## Bifunctional purine biosynthesis protein ATIC (ATIC), Bos taurus

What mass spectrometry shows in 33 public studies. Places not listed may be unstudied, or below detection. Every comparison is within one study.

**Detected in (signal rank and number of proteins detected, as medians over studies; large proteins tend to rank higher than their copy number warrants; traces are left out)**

• kidney  no. 160 of 5200 (1 study)
• submandibular gland  no. 160 of 3100 (1 study)
• arcuate nucleus  no. 200 of 4300 (1 study)
• granulosa cells  no. 200 of 4100 (1 study)
• anterior pituitary  no. 230 of 3800 (1 study)
• MDBK cells  no. 240 of 3100 (1 study)
• MDBK cells (Bos taurus with Caprine alphaherpesvirus 1)  no. 250 of 3100 (1 study)
• skeletal muscle  no. 140 of 940 (1 study)
• rumen epithelium  no. 250 of 3000 (1 study)
• testis  no. 370 of 4400 (1 study)
• endometrial epithelial cells  no. 240 of 1700 (1 study)
• longissimus thoracis muscle  no. 190 of 600 (1 study)
• blastocyst  no. 370 of 2200 (2 studies, 260 to 470)
• liver  no. 220 of 720 (1 study)
• milk somatic cells  no. 340 of 1500 (1 study)
• rumen wall  no. 210 of 560 (1 study)
• cumulus cells  no. 420 of 2100 (1 study)
• cerebral cortex  no. 320 of 1200 (1 study)
• oocytes  no. 250 of 700 (2 studies, 160 to 340)
• corpus luteum  no. 400 of 1700 (1 study)
• embryo  no. 400 of 1700 (1 study)
• vitreous humor  no. 350 of 1200 (1 study)
• myoblasts  no. 760 of 4800 (1 study)
• sperm  no. 1200 of 2100 (2 studies, 1100 to 1200)
• 4-6 cell embryo  no. 1100 of 1600 (1 study)

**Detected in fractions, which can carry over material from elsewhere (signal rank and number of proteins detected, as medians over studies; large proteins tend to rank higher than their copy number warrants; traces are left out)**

• BL20 cells, extracellular vesicles (Bos taurus with Theileria annulata)  no. 65 of 810 (1 study)
• lens cortex, insoluble fraction  no. 110 of 1200 (1 study)
• bone, guanidine HCl extract  no. 170 of 620 (1 study)
• rod outer segments, membranes  no. 470 of 2900 (1 study)
• ovarian medulla, decellularized extracellular matrix  no. 480 of 2200 (1 study)
• ovarian cortex, decellularized extracellular matrix  no. 470 of 1900 (1 study)
• oviduct, decellularized extracellular matrix  no. 590 of 2500 (1 study)
• uterine fluid, extracellular vesicles  no. 600 of 2100 (1 study)
• heart, mitochondria  no. 880 of 3500 (1 study)

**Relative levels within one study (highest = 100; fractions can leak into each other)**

• ovarian medulla decellularized extracellular matrix 100, ovarian cortex decellularized extracellular matrix 91, oviduct decellularized extracellular matrix 76, endometrium decellularized extracellular matrix 27

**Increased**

• heat inactivation after EV depletion vs no heat inactivation [small extracellular vesicles isolated by ultracentrifugation from foetal bovine serum]: 5.5x (n=3)
• heat inactivation after EV depletion vs heat inactivation before EV depletion [small extracellular vesicles isolated by ultracentrifugation from foetal bovine serum]: 7x (n=3)

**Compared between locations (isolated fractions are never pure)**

• endometrium vs oviduct [Bos taurus decellularized extracellular matrix]: 2.8x lower (n=10)